Title: Sus scrofa Epidermal growth factor receptor pathway substrate 15 (EPS15)

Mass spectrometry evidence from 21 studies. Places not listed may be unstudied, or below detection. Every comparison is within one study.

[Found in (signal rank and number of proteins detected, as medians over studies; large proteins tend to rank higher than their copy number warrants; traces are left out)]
• pancreatic ductal organoids — #880 of 8300 (1 study)
• heart left ventricle — #600 of 3500 (1 study)
• endometrium — #880 of 5100 (1 study)
• anterior pituitary cells — #1100 of 6400 (1 study)
• lung — #1500 of 6100 (1 study)
• oocytes — #800 of 1700 (1 study)
• peripheral blood mononuclear cells — #1100 of 2800 (1 study)
• lung upper lobe — #1300 of 2900 (1 study)
• lung lower lobe — #1300 of 3200 (1 study)
• left atrium — #1900 of 5200 (1 study)
• right atrium — #1900 of 5200 (1 study)
• breast — #1300 of 2200 (1 study)
• lung — #1800 of 4600 (1 study)
• airway leukocytes — #1400 of 2400 (1 study)
• fermented sausage (Sus scrofa with Lactococcus lactis) — #1300 of 1900 (1 study)
• kidney — #1800 of 3300 (1 study)
• heart — #1500 of 2400 (1 study)
• right ventricle — #2200 of 5000 (1 study)
• left ventricle — #2200 of 5000 (1 study)
• cerebral cortex — #2200 of 4600 (1 study)
• liver — #2500 of 5600 (1 study)
• caudate nucleus — #2500 of 5100 (1 study)
• longissimus dorsi muscle — #2500 of 5100 (1 study)
• distal colon — #2100 of 3200 (1 study)
• pituitary gland — #3200 of 6400 (1 study)
• pancreas — #4000 of 6900 (1 study)